## Effect of semaglutide on the liver proteome of ZSF1 obese HFpEF rats

ZSF1 obese rats are a model of obesity, diabetes and heart failure with preserved ejection fraction. Livers were compared between ZSF1 obese rats given semaglutide and untreated ZSF1 obese rats. Semaglutide is a long-acting GLP-1 receptor agonist that reduces food intake and improves glycaemic control.

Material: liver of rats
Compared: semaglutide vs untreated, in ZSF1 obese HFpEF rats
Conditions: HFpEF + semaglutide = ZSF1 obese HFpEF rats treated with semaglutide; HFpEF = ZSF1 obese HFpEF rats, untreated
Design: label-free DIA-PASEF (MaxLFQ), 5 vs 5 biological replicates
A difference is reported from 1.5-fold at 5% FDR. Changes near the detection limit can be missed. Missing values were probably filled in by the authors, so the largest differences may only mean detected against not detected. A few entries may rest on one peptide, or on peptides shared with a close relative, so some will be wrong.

Of 2491 proteins tested, 2 were higher and 3 lower in “HFpEF + semaglutide” than in “HFpEF”.

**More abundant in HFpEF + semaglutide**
Csad (Cysteine sulfinic acid decarboxylase) [Q64611] | 1.8-fold, 5/5 agree, q=0.04
Fads1 (Acyl-CoA (8-3)-desaturase) [Q920R3] | 1.6-fold, 5/5 agree, q=0.04

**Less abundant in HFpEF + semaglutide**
Lrrc59 (Leucine-rich repeat-containing protein 59) [Q5RJR8] | 2.5-fold, 5/5 agree, q=0.04
Cox6a1 (Cytochrome c oxidase subunit 6A1, mitochondrial) [P10818] | 2.1-fold, 5/5 agree, q=0.04
Rbp1 (Retinol-binding protein 1) [P02696] | 1.6-fold, 5/5 agree, q=0.04

Few liver proteins pass the test for a difference with treatment. Cysteine sulfinic acid decarboxylase, an enzyme of taurine synthesis, and the fatty acid desaturase Fads1 are higher, and Lrrc59, Cox6a1 and Rbp1 are lower.